## ERLEC1 – Endoplasmic reticulum lectin in Macaca fascicularis

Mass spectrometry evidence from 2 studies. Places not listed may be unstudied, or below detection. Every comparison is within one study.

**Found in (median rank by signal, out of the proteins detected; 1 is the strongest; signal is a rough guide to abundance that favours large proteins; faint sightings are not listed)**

spinal cord; rank 2800 of 5200 (1 study)
cerebral cortex; rank 2900 of 5300 (1 study)

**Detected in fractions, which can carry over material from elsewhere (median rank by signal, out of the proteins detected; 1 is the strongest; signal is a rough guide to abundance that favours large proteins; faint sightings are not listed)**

cerebral cortex, synaptosomes; rank 2200 of 7900 (1 study)